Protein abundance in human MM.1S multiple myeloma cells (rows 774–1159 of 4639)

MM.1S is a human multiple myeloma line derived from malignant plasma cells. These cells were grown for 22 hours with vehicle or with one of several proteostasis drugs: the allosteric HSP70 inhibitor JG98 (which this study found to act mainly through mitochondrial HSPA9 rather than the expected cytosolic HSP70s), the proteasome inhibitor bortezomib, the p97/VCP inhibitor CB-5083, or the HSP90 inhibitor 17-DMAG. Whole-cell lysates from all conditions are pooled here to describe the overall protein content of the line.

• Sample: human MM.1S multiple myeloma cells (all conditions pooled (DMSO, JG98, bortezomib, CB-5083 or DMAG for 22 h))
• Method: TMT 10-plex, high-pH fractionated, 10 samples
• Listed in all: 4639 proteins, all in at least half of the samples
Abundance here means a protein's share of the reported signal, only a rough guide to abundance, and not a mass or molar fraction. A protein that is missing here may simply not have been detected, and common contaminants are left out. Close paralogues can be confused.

774. DTYMK (Thymidylate kinase); 0.034%
775. POR (NADPH--cytochrome P450 reductase); 0.034%
776. PDHA1 (Pyruvate dehydrogenase E1 component subunit alpha, somatic form, mitochondrial); 0.034%
777. TARDBP (TAR DNA-binding protein 43); 0.034%
778. RPL36A (Large ribosomal subunit protein eL42); 0.034%
779. DECR1 (2,4-dienoyl-CoA reductase [(3E)-enoyl-CoA-producing], mitochondrial); 0.033%
780. GLRX3 (Glutaredoxin-3); 0.033%
781. SLIRP (SRA stem-loop-interacting RNA-binding protein, mitochondrial); 0.033%
782. SFXN1 (Sideroflexin-1); 0.033%
783. ARPC1B (Actin-related protein 2/3 complex subunit 1B); 0.033%
784. YWHAB (14-3-3 protein beta/alpha); 0.033%
785. GOT1 (Aspartate aminotransferase, cytoplasmic); 0.033%
786. FXR1 (RNA-binding protein FXR1); 0.033%
787. EIF3H (Eukaryotic translation initiation factor 3 subunit H); 0.033%
788. GRB2 (Growth factor receptor-bound protein 2); 0.033%
789. UBA6 (Ubiquitin-like modifier-activating enzyme 6); 0.033%
790. COPS2 (COP9 signalosome complex subunit 2); 0.033%
791. IL16 (Pro-interleukin-16); 0.033%
792. EIF2A (Eukaryotic translation initiation factor 2A); 0.033%
793. MCCC2 (Methylcrotonoyl-CoA carboxylase beta chain, mitochondrial); 0.033%
794. PFDN2 (Prefoldin subunit 2); 0.033%
795. ALYREF (THO complex subunit 4); 0.033%
796. NUP153 (Nuclear pore complex protein Nup153); 0.033%
797. EIF3D (Eukaryotic translation initiation factor 3 subunit D); 0.033%
798. LPXN (Leupaxin); 0.032%
799. MRPS9 (Small ribosomal subunit protein uS9m); 0.032%
800. SART1 (U4/U6.U5 tri-snRNP-associated protein 1); 0.032%
801. ATP6V1B2 (V-type proton ATPase subunit B, brain isoform); 0.032%
802. RPS24 (Small ribosomal subunit protein eS24); 0.032%
803. UBE2I (SUMO-conjugating enzyme UBC9); 0.032%
804. DSTN (Destrin); 0.032%
805. TMOD3 (Tropomodulin-3); 0.032%
806. PRPF31 (U4/U6 small nuclear ribonucleoprotein Prp31); 0.032%
807. PFDN5 (Prefoldin subunit 5); 0.032%
808. LTA4H (Leukotriene A-4 hydrolase); 0.032%
809. IVD (Isovaleryl-CoA dehydrogenase, mitochondrial); 0.032%
810. MRPS23 (Small ribosomal subunit protein mS23); 0.032%
811. TBL2 (Transducin beta-like protein 2); 0.032%
812. EWSR1 (RNA-binding protein EWS); 0.032%
813. HUWE1 (E3 ubiquitin-protein ligase HUWE1); 0.032%
814. LYAR (Cell growth-regulating nucleolar protein); 0.032%
815. EDF1 (Endothelial differentiation-related factor 1); 0.032%
816. ACTA1/ACTC1/ACTG2/… (Actin, alpha skeletal muscle); 0.032%
817. RPL37A (Large ribosomal subunit protein eL43); 0.031%
818. CNP (2',3'-cyclic-nucleotide 3'-phosphodiesterase); 0.031%
819. CHID1 (Chitinase domain-containing protein 1); 0.031%
820. HDAC2 (Histone deacetylase 2); 0.031%
821. GCDH (Glutaryl-CoA dehydrogenase, mitochondrial); 0.031%
822. AK3 (GTP:AMP phosphotransferase AK3, mitochondrial); 0.031%
823. NUDT21 (Cleavage and polyadenylation specificity factor subunit 5); 0.031%
824. CHERP (Calcium homeostasis endoplasmic reticulum protein); 0.031%
825. DOCK2 (Dedicator of cytokinesis protein 2); 0.031%
826. BANF1 (Barrier-to-autointegration factor); 0.031%
827. P4HA1 (Prolyl 4-hydroxylase subunit alpha-1); 0.031%
828. COX6C (Cytochrome c oxidase subunit 6C); 0.031%
829. NDUFS1 (NADH-ubiquinone oxidoreductase 75 kDa subunit, mitochondrial); 0.031%
830. BAX (Apoptosis regulator BAX); 0.031%
831. RPL36 (Large ribosomal subunit protein eL36); 0.031%
832. SRRM1 (Serine/arginine repetitive matrix protein 1); 0.03%
833. VASP (Vasodilator-stimulated phosphoprotein); 0.03%
834. U2AF2 (Splicing factor U2AF 65 kDa subunit); 0.03%
835. CLTB (Clathrin light chain B); 0.03%
836. PRDX4 (Peroxiredoxin-4); 0.03%
837. TSN (Translin); 0.03%
838. MVP (Major vault protein); 0.03%
839. USO1 (General vesicular transport factor p115); 0.03%
840. XAB2 (Pre-mRNA-splicing factor SYF1); 0.03%
841. CD9 (CD9 antigen); 0.03%
842. DEK (Protein DEK); 0.03%
843. ERLIN2 (Erlin-2); 0.03%
844. SRPRB (Signal recognition particle receptor subunit beta); 0.03%
845. PAF1 (RNA polymerase II-associated factor 1 homolog); 0.03%
846. ERAP1 (Endoplasmic reticulum aminopeptidase 1); 0.03%
847. RBM39 (RNA-binding protein 39); 0.03%
848. COX5A (Cytochrome c oxidase subunit 5A, mitochondrial); 0.03%
849. RPS20 (Small ribosomal subunit protein uS10); 0.03%
850. MARS1 (Methionine--tRNA ligase, cytoplasmic); 0.03%
851. PSMD12 (26S proteasome non-ATPase regulatory subunit 12); 0.03%
852. ALDH5A1 (Succinate-semialdehyde dehydrogenase, mitochondrial); 0.03%
853. PKP2 (Plakophilin-2); 0.03%
854. DYNC1I2 (Cytoplasmic dynein 1 intermediate chain 2); 0.029%
855. STK26 (Serine/threonine-protein kinase 26); 0.029%
856. HEXB (Beta-hexosaminidase subunit beta); 0.029%
857. ERGIC1 (Endoplasmic reticulum-Golgi intermediate compartment protein 1); 0.029%
858. SEPTIN11 (Septin-11); 0.029%
859. KLC1 (Kinesin light chain 1); 0.029%
860. DNM2 (Dynamin-2); 0.029%
861. EIF4H (Eukaryotic translation initiation factor 4H); 0.029%
862. NPLOC4 (Nuclear protein localization protein 4 homolog); 0.029%
863. DNAJA3 (DnaJ homolog subfamily A member 3, mitochondrial); 0.029%
864. CIRBP (Cold-inducible RNA-binding protein); 0.029%
865. PAPSS1 (Bifunctional 3'-phosphoadenosine 5'-phosphosulfate synthase 1); 0.029%
866. ARF1/ARF3 (ADP-ribosylation factor 1); 0.029%
867. OSBP (Oxysterol-binding protein 1); 0.029%
868. IARS1 (Isoleucine--tRNA ligase, cytoplasmic); 0.029%
869. ERO1A (ERO1-like protein alpha); 0.029%
870. CAPRIN1 (Caprin-1); 0.029%
871. TBCB (Tubulin-folding cofactor B); 0.029%
872. CCDC47 (PAT complex subunit CCDC47); 0.029%
873. ATP6V1A (V-type proton ATPase catalytic subunit A); 0.029%
874. FKBP3 (Peptidyl-prolyl cis-trans isomerase FKBP3); 0.029%
875. ALDOC (Fructose-bisphosphate aldolase C); 0.029%
876. KARS1 (Lysine--tRNA ligase); 0.029%
877. SACM1L (Phosphatidylinositol-3-phosphatase SAC1); 0.029%
878. IK (Protein Red); 0.029%
879. VDAC3 (Non-selective voltage-gated ion channel VDAC3); 0.029%
880. EIF3I (Eukaryotic translation initiation factor 3 subunit I); 0.029%
881. DHFR (Dihydrofolate reductase); 0.029%
882. SF3A3 (Splicing factor 3A subunit 3); 0.029%
883. SUPT6H (Transcription elongation factor SPT6); 0.029%
884. UBE2L3 (Ubiquitin-conjugating enzyme E2 L3); 0.029%
885. SNW1 (SNW domain-containing protein 1); 0.029%
886. SQSTM1 (Sequestosome-1); 0.029%
887. HMOX2 (Heme oxygenase 2); 0.029%
888. HM13 (Signal peptide peptidase); 0.029%
889. PPP5C (Serine/threonine-protein phosphatase 5); 0.029%
890. PMVK (Phosphomevalonate kinase); 0.029%
891. UTP14A (U3 small nucleolar RNA-associated protein 14 homolog A); 0.029%
892. CLIC4 (Chloride intracellular channel protein 4); 0.029%
893. ZBTB38 (Zinc finger and BTB domain-containing protein 38); 0.029%
894. NKRF (NF-kappa-B-repressing factor); 0.029%
895. BIN2 (Bridging integrator 2); 0.028%
896. CARS1 (Cysteine--tRNA ligase, cytoplasmic); 0.028%
897. POLR2A (DNA-directed RNA polymerase II subunit RPB1); 0.028%
898. G6PD (Glucose-6-phosphate 1-dehydrogenase); 0.028%
899. HSDL2 (Hydroxysteroid dehydrogenase-like protein 2); 0.028%
900. NAA10 (N-alpha-acetyltransferase 10); 0.028%
901. RPL27A (Large ribosomal subunit protein uL15); 0.028%
902. RPS23 (Small ribosomal subunit protein uS12); 0.028%
903. NDUFA4 (Cytochrome c oxidase subunit NDUFA4); 0.028%
904. CBR1 (Carbonyl reductase [NADPH] 1); 0.028%
905. TXLNA (Alpha-taxilin); 0.028%
906. MAGOH (Protein mago nashi homolog); 0.028%
907. BAG6 (Large proline-rich protein BAG6); 0.028%
908. CKAP2 (Cytoskeleton-associated protein 2); 0.028%
909. PIN1 (Peptidyl-prolyl cis-trans isomerase NIMA-interacting 1); 0.028%
910. TIMM13 (Mitochondrial import inner membrane translocase subunit Tim13); 0.028%
911. PDS5B (Sister chromatid cohesion protein PDS5 homolog B); 0.028%
912. PES1 (Pescadillo homolog); 0.028%
913. NIFK (MKI67 FHA domain-interacting nucleolar phosphoprotein); 0.028%
914. DNAJC1 (DnaJ homolog subfamily C member 1); 0.028%
915. DDX39B (Spliceosome RNA helicase DDX39B); 0.028%
916. DDX24 (ATP-dependent RNA helicase DDX24); 0.028%
917. TIAL1 (Nucleolysin TIAR); 0.028%
918. RBM12 (RNA-binding protein 12); 0.028%
919. UBR4 (E3 ubiquitin-protein ligase UBR4); 0.028%
920. NMT1 (Glycylpeptide N-tetradecanoyltransferase 1); 0.028%
921. STRAP (Serine-threonine kinase receptor-associated protein); 0.028%
922. POLR1A (DNA-directed RNA polymerase I subunit RPA1); 0.028%
923. PDIA5 (Protein disulfide-isomerase A5); 0.028%
924. SMU1 (WD40 repeat-containing protein SMU1); 0.028%
925. PSMD13 (26S proteasome non-ATPase regulatory subunit 13); 0.028%
926. SF1 (Splicing factor 1); 0.028%
927. CISD1 (CDGSH iron-sulfur domain-containing protein 1); 0.028%
928. RFC4 (Replication factor C subunit 4); 0.028%
929. CRYBB1 (Beta-crystallin B1); 0.027%
930. SBDS (Ribosome maturation protein SBDS); 0.027%
931. CAST (Calpastatin); 0.027%
932. SAP18 (Histone deacetylase complex subunit SAP18); 0.027%
933. U2SURP (U2 snRNP-associated SURP motif-containing protein); 0.027%
934. GTF2F1 (General transcription factor IIF subunit 1); 0.027%
935. ADSL (Adenylosuccinate lyase); 0.027%
936. TIMM9 (Mitochondrial import inner membrane translocase subunit Tim9); 0.027%
937. NCAPH (Condensin complex subunit 2); 0.027%
938. DYNLL1 (Dynein light chain 1, cytoplasmic); 0.027%
939. RNASEH2A (Ribonuclease H2 subunit A); 0.027%
940. F11R (Junctional adhesion molecule A); 0.027%
941. SEPTIN1 (Septin-1); 0.027%
942. PPAN (Suppressor of SWI4 1 homolog); 0.027%
943. ZNF622 (Cytoplasmic 60S subunit biogenesis factor ZNF622); 0.027%
944. GALNT2 (Polypeptide N-acetylgalactosaminyltransferase 2); 0.027%
945. HSPB1 (Heat shock protein beta-1); 0.027%
946. CD59 (CD59 glycoprotein); 0.027%
947. CHORDC1 (Cysteine and histidine-rich domain-containing protein 1); 0.027%
948. PYCR1 (Pyrroline-5-carboxylate reductase 1, mitochondrial); 0.027%
949. SAR1A (Small COPII coat GTPase SAR1A); 0.027%
950. REXO2 (Oligoribonuclease, mitochondrial); 0.027%
951. ASNS (Asparagine synthetase [glutamine-hydrolyzing]); 0.027%
952. CLPTM1L (Lipid scramblase CLPTM1L); 0.027%
953. RAB10 (Ras-related protein Rab-10); 0.027%
954. ZC3H15 (Zinc finger CCCH domain-containing protein 15); 0.026%
955. DIDO1 (Death-inducer obliterator 1); 0.026%
956. RRS1 (Ribosome biogenesis regulatory protein homolog); 0.026%
957. HELLS (Lymphoid-specific helicase); 0.026%
958. RPN2 (Dolichyl-diphosphooligosaccharide--protein glycosyltransferase subunit 2); 0.026%
959. NAP1L1 (Nucleosome assembly protein 1-like 1); 0.026%
960. DNAJA1 (DnaJ homolog subfamily A member 1); 0.026%
961. TFRC (Transferrin receptor protein 1); 0.026%
962. WAS (Actin nucleation-promoting factor WAS); 0.026%
963. PELP1 (Proline-, glutamic acid- and leucine-rich protein 1); 0.026%
964. SEC16A (Protein transport protein Sec16A); 0.026%
965. PPP2R2A (Serine/threonine-protein phosphatase 2A 55 kDa regulatory subunit B alpha isoform); 0.026%
966. SRP54 (Signal recognition particle subunit SRP54); 0.026%
967. APEH (Acylamino-acid-releasing enzyme); 0.026%
968. LRRC47 (Leucine-rich repeat-containing protein 47); 0.026%
969. GNB1 (Guanine nucleotide-binding protein G(I)/G(S)/G(T) subunit beta-1); 0.026%
970. RBM10 (RNA-binding protein 10); 0.026%
971. CNPY3 (Protein canopy homolog 3); 0.026%
972. SEC62 (Translocation protein SEC62); 0.026%
973. TMED10 (Transmembrane emp24 domain-containing protein 10); 0.026%
974. RAB1B/RAB1C (Ras-related protein Rab-1B); 0.026%
975. TIMM8B (Mitochondrial import inner membrane translocase subunit Tim8 B); 0.026%
976. NOC2L (Nucleolar complex protein 2 homolog); 0.026%
977. RRM1 (Ribonucleoside-diphosphate reductase large subunit); 0.026%
978. DAZAP1 (DAZ-associated protein 1); 0.026%
979. NOP16 (Nucleolar protein 16); 0.026%
980. NDUFA5 (NADH dehydrogenase [ubiquinone] 1 alpha subcomplex subunit 5); 0.026%
981. CHMP2A (Charged multivesicular body protein 2a); 0.026%
982. ELMO1 (Engulfment and cell motility protein 1); 0.026%
983. CYB5R1 (NADH-cytochrome b5 reductase 1); 0.026%
984. RPS15A (Small ribosomal subunit protein uS8); 0.026%
985. H1-2 (Histone H1.2); 0.026%
986. RTRAF (RNA transcription, translation and transport factor protein); 0.026%
987. ATP6V1E1 (V-type proton ATPase subunit E 1); 0.026%
988. DNAJC10 (DnaJ homolog subfamily C member 10); 0.026%
989. TECR (Very-long-chain enoyl-CoA reductase); 0.026%
990. DCTN2 (Dynactin subunit 2); 0.025%
991. UQCRB (Cytochrome b-c1 complex subunit 7); 0.025%
992. PPIG (Peptidyl-prolyl cis-trans isomerase G); 0.025%
993. ANP32A (Acidic leucine-rich nuclear phosphoprotein 32 family member A); 0.025%
994. EMD (Emerin); 0.025%
995. PALM2AKAP2 (PALM2-AKAP2 fusion protein); 0.025%
996. ESYT1 (Extended synaptotagmin-1); 0.025%
997. UGP2 (UTP--glucose-1-phosphate uridylyltransferase); 0.025%
998. MRPL39 (Large ribosomal subunit protein mL39); 0.025%
999. ERGIC3 (Endoplasmic reticulum-Golgi intermediate compartment protein 3); 0.025%
1000. OS9 (Protein OS-9); 0.025%
1001. NUP214 (Nuclear pore complex protein Nup214); 0.025%
1002. DRG1 (Developmentally-regulated GTP-binding protein 1); 0.025%
1003. SEMA4A (Semaphorin-4A); 0.025%
1004. TACC1 (Transforming acidic coiled-coil-containing protein 1); 0.025%
1005. CTSD (Cathepsin D); 0.025%
1006. M6PR (Cation-dependent mannose-6-phosphate receptor); 0.025%
1007. HMGB3 (High mobility group protein B3); 0.025%
1008. GSTO1 (Glutathione S-transferase omega-1); 0.025%
1009. JPT2 (Jupiter microtubule associated homolog 2); 0.025%
1010. BUD31 (Protein BUD31 homolog); 0.025%
1011. HNRNPH3 (Heterogeneous nuclear ribonucleoprotein H3); 0.025%
1012. DDX6 (Probable ATP-dependent RNA helicase DDX6); 0.025%
1013. TIMM50 (Mitochondrial import inner membrane translocase subunit TIM50); 0.025%
1014. H2AZ2/H2AZ1 (Histone H2A.V); 0.025%
1015. FARSA (Phenylalanine--tRNA ligase alpha subunit); 0.025%
1016. POLD1 (DNA polymerase delta catalytic subunit); 0.025%
1017. COX6B1 (Cytochrome c oxidase subunit 6B1); 0.025%
1018. CASP8 (Caspase-8); 0.025%
1019. HBS1L (HBS1-like protein); 0.025%
1020. MLEC (Malectin); 0.025%
1021. ZC3HAV1 (Zinc finger CCCH-type antiviral protein 1); 0.025%
1022. CDC5L (Cell division cycle 5-like protein); 0.024%
1023. RASAL3 (RAS protein activator like-3); 0.024%
1024. STRBP (Spermatid perinuclear RNA-binding protein); 0.024%
1025. PTPN6 (Tyrosine-protein phosphatase non-receptor type 6); 0.024%
1026. BSG (Basigin); 0.024%
1027. TBL1XR1 (F-box-like/WD repeat-containing protein TBL1XR1); 0.024%
1028. CAPN1 (Calpain-1 catalytic subunit); 0.024%
1029. ATP2A3 (Sarcoplasmic/endoplasmic reticulum calcium ATPase 3); 0.024%
1030. RAB21 (Ras-related protein Rab-21); 0.024%
1031. PRPF4 (U4/U6 small nuclear ribonucleoprotein Prp4); 0.024%
1032. RPL37 (Large ribosomal subunit protein eL37); 0.024%
1033. MRTO4 (mRNA turnover protein 4 homolog); 0.024%
1034. RPL23 (Large ribosomal subunit protein uL14); 0.024%
1035. DHX30 (ATP-dependent RNA helicase DHX30); 0.024%
1036. ATP5PB (ATP synthase peripheral stalk subunit b, mitochondrial); 0.024%
1037. SNRPN/SNRPB (Small nuclear ribonucleoprotein-associated protein N); 0.024%
1038. CD2AP (CD2-associated protein); 0.024%
1039. SARS1 (Serine--tRNA ligase, cytoplasmic); 0.024%
1040. MAP2K2 (Dual specificity mitogen-activated protein kinase kinase 2); 0.024%
1041. STIM1 (Stromal interaction molecule 1); 0.024%
1042. DNAJC2 (DnaJ homolog subfamily C member 2); 0.024%
1043. PSMB4 (Proteasome subunit beta type-4); 0.024%
1044. ADRM1 (Proteasomal ubiquitin receptor ADRM1); 0.024%
1045. DUT (Deoxyuridine 5'-triphosphate nucleotidohydrolase, mitochondrial); 0.024%
1046. MRPL24 (Large ribosomal subunit protein uL24m); 0.024%
1047. DDOST (Dolichyl-diphosphooligosaccharide--protein glycosyltransferase 48 kDa subunit); 0.024%
1048. EIF2AK2 (Interferon-induced, double-stranded RNA-activated protein kinase); 0.024%
1049. ANP32B (Acidic leucine-rich nuclear phosphoprotein 32 family member B); 0.024%
1050. PRKAR1A (cAMP-dependent protein kinase type I-alpha regulatory subunit); 0.024%
1051. BCKDHA (2-oxoisovalerate dehydrogenase subunit alpha, mitochondrial); 0.024%
1052. RAB7A (Ras-related protein Rab-7a); 0.024%
1053. NFKB2 (Nuclear factor NF-kappa-B p100 subunit); 0.024%
1054. EIF6 (Eukaryotic translation initiation factor 6); 0.024%
1055. PDK1 ([Pyruvate dehydrogenase (acetyl-transferring)] kinase isozyme 1, mitochondrial); 0.024%
1056. LUC7L3 (Luc7-like protein 3); 0.023%
1057. SNRPA (U1 small nuclear ribonucleoprotein A); 0.023%
1058. HMGA1 (High mobility group protein HMG-I/HMG-Y); 0.023%
1059. DAP3 (Small ribosomal subunit protein mS29); 0.023%
1060. RPS25 (Small ribosomal subunit protein eS25); 0.023%
1061. ZRANB2 (Zinc finger Ran-binding domain-containing protein 2); 0.023%
1062. SLC25A20 (Mitochondrial carnitine/acylcarnitine carrier protein); 0.023%
1063. CTCF (Transcriptional repressor CTCF); 0.023%
1064. SRP9 (Signal recognition particle 9 kDa protein); 0.023%
1065. EDC4 (Enhancer of mRNA-decapping protein 4); 0.023%
1066. ECH1 (Delta(3,5)-Delta(2,4)-dienoyl-CoA isomerase, mitochondrial); 0.023%
1067. CAPN2 (Calpain-2 catalytic subunit); 0.023%
1068. CHAMP1 (Chromosome alignment-maintaining phosphoprotein 1); 0.023%
1069. TMSB10 (Thymosin beta-10); 0.023%
1070. SMARCC1 (SWI/SNF complex subunit SMARCC1); 0.023%
1071. CPT1A (Carnitine O-palmitoyltransferase 1, liver isoform); 0.023%
1072. GRSF1 (G-rich sequence factor 1); 0.023%
1073. SRSF9 (Serine/arginine-rich splicing factor 9); 0.023%
1074. ATP5IF1 (ATPase inhibitor, mitochondrial); 0.023%
1075. GNS (N-acetylglucosamine-6-sulfatase); 0.023%
1076. SNRPD3 (Small nuclear ribonucleoprotein Sm D3); 0.023%
1077. ELOC (Elongin-C); 0.023%
1078. UTP20 (Small subunit processome component 20 homolog); 0.023%
1079. HDGFL2 (Hepatoma-derived growth factor-related protein 2); 0.023%
1080. COPS3 (COP9 signalosome complex subunit 3); 0.023%
1081. SLK (STE20-like serine/threonine-protein kinase); 0.023%
1082. UAP1 (UDP-N-acetylhexosamine pyrophosphorylase); 0.023%
1083. IKZF3 (Zinc finger protein Aiolos); 0.023%
1084. SEL1L (Protein sel-1 homolog 1); 0.023%
1085. PDCD10 (Programmed cell death protein 10); 0.023%
1086. MRPL3 (Large ribosomal subunit protein uL3m); 0.023%
1087. CRKL (Crk-like protein); 0.023%
1088. GLO1 (Lactoylglutathione lyase); 0.023%
1089. EIF4E (Eukaryotic translation initiation factor 4E); 0.023%
1090. ERC1 (ELKS/Rab6-interacting/CAST family member 1); 0.023%
1091. GYG1 (Glycogenin-1); 0.023%
1092. DDX42 (ATP-dependent RNA helicase DDX42); 0.023%
1093. GNL2 (Nucleolar GTP-binding protein 2); 0.023%
1094. XRN2 (5'-3' exoribonuclease 2); 0.023%
1095. MRPL44 (Large ribosomal subunit protein mL44); 0.023%
1096. CLPX (ATP-dependent clpX-like chaperone, mitochondrial); 0.023%
1097. RBM25 (RNA-binding protein 25); 0.023%
1098. BOP1 (Ribosome biogenesis protein BOP1); 0.023%
1099. PDCD5 (Programmed cell death protein 5); 0.022%
1100. CLASP1 (CLIP-associating protein 1); 0.022%
1101. SEPTIN6 (Septin-6); 0.022%
1102. NCAPD2 (Condensin complex subunit 1); 0.022%
1103. GUK1 (Guanylate kinase); 0.022%
1104. MRPL1 (Large ribosomal subunit protein uL1m); 0.022%
1105. CCDC124 (Coiled-coil domain-containing protein 124); 0.022%
1106. CCDC25 (Coiled-coil domain-containing protein 25); 0.022%
1107. DNASE2 (Deoxyribonuclease-2-alpha); 0.022%
1108. PRRC2A (Protein PRRC2A); 0.022%
1109. NCOA5 (Nuclear receptor coactivator 5); 0.022%
1110. ATXN10 (Ataxin-10); 0.022%
1111. PDXK (Pyridoxal kinase); 0.022%
1112. CASP3 (Caspase-3); 0.022%
1113. CAPNS1 (Calpain small subunit 1); 0.022%
1114. TRIR (Telomerase RNA component interacting RNase); 0.022%
1115. VPS35 (Vacuolar protein sorting-associated protein 35); 0.022%
1116. SMN1 (Survival motor neuron protein); 0.022%
1117. SRSF4 (Serine/arginine-rich splicing factor 4); 0.022%
1118. MTDH (Protein LYRIC); 0.022%
1119. RPS27 (Small ribosomal subunit protein eS27); 0.022%
1120. BZW1 (eIF5-mimic protein 2); 0.022%
1121. BTF3 (Transcription factor BTF3); 0.022%
1122. SNX5 (Sorting nexin-5); 0.022%
1123. CSNK2B (Casein kinase II subunit beta); 0.022%
1124. CNOT1 (CCR4-NOT transcription complex subunit 1); 0.022%
1125. DNAJC11 (DnaJ homolog subfamily C member 11); 0.022%
1126. STT3B (Dolichyl-diphosphooligosaccharide--protein glycosyltransferase subunit STT3B); 0.022%
1127. POLR1G (DNA-directed RNA polymerase I subunit RPA34); 0.022%
1128. RBM22 (Pre-mRNA-splicing factor RBM22); 0.022%
1129. ATAD2 (ATPase family AAA domain-containing protein 2); 0.022%
1130. GRHPR (Glyoxylate reductase/hydroxypyruvate reductase); 0.022%
1131. CSRP1 (Cysteine and glycine-rich protein 1); 0.022%
1132. CPSF7 (Cleavage and polyadenylation specificity factor subunit 7); 0.022%
1133. PSME3 (Proteasome activator complex subunit 3); 0.022%
1134. JCHAIN (Immunoglobulin J chain); 0.022%
1135. DPM1 (Dolichol-phosphate mannosyltransferase subunit 1); 0.022%
1136. NUP98 (Nuclear pore complex protein Nup98-Nup96); 0.022%
1137. RBM34 (RNA-binding protein 34); 0.022%
1138. DHX36 (ATP-dependent DNA/RNA helicase DHX36); 0.022%
1139. WBP11 (WW domain-binding protein 11); 0.022%
1140. NUDCD3 (NudC domain-containing protein 3); 0.022%
1141. SMAP (Small acidic protein); 0.021%
1142. C1QBP (Complement component 1 Q subcomponent-binding protein, mitochondrial); 0.021%
1143. PTCD3 (Small ribosomal subunit protein mS39); 0.021%
1144. STT3A (Dolichyl-diphosphooligosaccharide--protein glycosyltransferase subunit STT3A); 0.021%
1145. ILKAP (Integrin-linked kinase-associated serine/threonine phosphatase 2C); 0.021%
1146. COPS4 (COP9 signalosome complex subunit 4); 0.021%
1147. ATP1B3 (Sodium/potassium-transporting ATPase subunit beta-3); 0.021%
1148. DDX56 (Probable ATP-dependent RNA helicase DDX56); 0.021%
1149. RAB8A (Ras-related protein Rab-8A); 0.021%
1150. RFC1 (Replication factor C subunit 1); 0.021%
1151. RRP1 (Ribosomal RNA processing protein 1 homolog A); 0.021%
1152. CDK5RAP3 (CDK5 regulatory subunit-associated protein 3); 0.021%
1153. PHAX (Phosphorylated adapter RNA export protein); 0.021%
1154. SRSF2 (Serine/arginine-rich splicing factor 2); 0.021%
1155. ACSS1 (Acetyl-coenzyme A synthetase 2-like, mitochondrial); 0.021%
1156. MMUT (Methylmalonyl-CoA mutase, mitochondrial); 0.021%
1157. CIAPIN1 (Anamorsin); 0.021%
1158. TUBG1/TUBG2 (Tubulin gamma-1 chain); 0.021%
1159. DDX10 (Probable ATP-dependent RNA helicase DDX10); 0.021%